Title: Gzf1 (GDNF-inducible zinc finger protein 1), Mus musculus [Q4VBD9]

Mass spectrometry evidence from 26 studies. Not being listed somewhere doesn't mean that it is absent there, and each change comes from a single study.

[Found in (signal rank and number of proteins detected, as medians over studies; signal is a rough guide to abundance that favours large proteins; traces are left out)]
late 2-cell embryo; rank 1700 of 5200 (2 studies, 920 to 2500)
Th17 cells; rank 3000 of 6000 (1 study)
E0771 cells; rank 3500 of 6000 (1 study)
immortalized bone marrow-derived macrophages; rank 3200 of 4900 (1 study)
ML-1 cells; rank 3900 of 7000 (1 study)
Th2 cells; rank 4400 of 7200 (1 study)
mini-oocytes; rank 4000 of 6000 (1 study)
IMG microglial cells; rank 4700 of 8300 (1 study)
B16-F10 cells; rank 4500 of 7400 (1 study)
hepatoma cells; rank 4900 of 8600 (1 study)
N9 microglia; rank 4300 of 6300 (1 study)
embryonic fibroblasts; rank 4900 of 7700 (2 studies, 4700 to 5000)
Hepa 1-6 cells; rank 4900 of 7800 (1 study)
blood progenitor cells; rank 5700 of 8300 (1 study)

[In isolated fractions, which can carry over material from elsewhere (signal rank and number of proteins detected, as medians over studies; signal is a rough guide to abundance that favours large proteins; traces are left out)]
embryonic stem cells, chromatin; rank 2300 of 7900 (1 study)

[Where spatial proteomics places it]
nuclear chromatin; E14TG2a cells
chromatin; E14TG2a cells

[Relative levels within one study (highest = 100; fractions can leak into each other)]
late 2-cell embryo 100, 4-cell embryo 57, late 1-cell embryo 9, MII oocytes 9, down to blastocyst 2

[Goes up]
TLR9 ligand added vs none, in wild-type B cells stimulated with anti-IgM and anti-CD40, in splenic CD23+ B cells from mice, purified and stimulated in vitro: 1.5× (n=4)
TLR9 ligand added vs none, in Rock1 knockout B cells stimulated with anti-IgM and anti-CD40, in splenic CD23+ B cells from mice, purified and stimulated in vitro: 1.6× (n=4)
late 2-cell embryo vs late 1-cell embryo, in mouse oocytes and preimplantation embryos: 11× (n=3)
zygotene vs leptotene spermatocytes, in sorted male germ cells from mouse testis: 2.9× (n=3)
early pachytene vs zygotene spermatocytes, in sorted male germ cells from mouse testis: 2× (n=3)

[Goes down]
hepatocyte Tsc1 knockout with RagA GTP vs wild type, in livers of adult female mice after 24 h fasting: 1.5× (n=4)

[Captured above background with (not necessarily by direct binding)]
HA-IKZF1 wild-type pull-down vs control cells pull-down, in anti-HA pull-downs from mouse B3 pre-B cells: quantified only in IKZF1 wild type (n=3)

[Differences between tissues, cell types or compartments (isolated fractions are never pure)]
lung vs liver, in Mus musculus membranes: quantified only in Liver untreated (n=3)

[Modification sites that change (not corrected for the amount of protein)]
S193 phosphorylation (Q4VBD9): HBSS starvation (1 h) vs fed DMEM, in ULK1-re-expressing cells, in ULK1/ULK2 double knockout mouse embryonic fibroblasts: 1.8× higher (n=5)
S250 phosphorylation (Q4VBD9): high KCl (56 mM, 5 min) vs low KCl (5.6 mM, 5 min), in cultured hippocampal neurons from mouse embryos (DIV21): 1.4× higher (n=4)
S265 phosphorylation (Q4VBD9): 32 °C vs 37 °C, both in 350 mOsm/l medium, in quiescent primary lung fibroblasts from mice, grown to confluence in culture: 1.6× lower (n=2)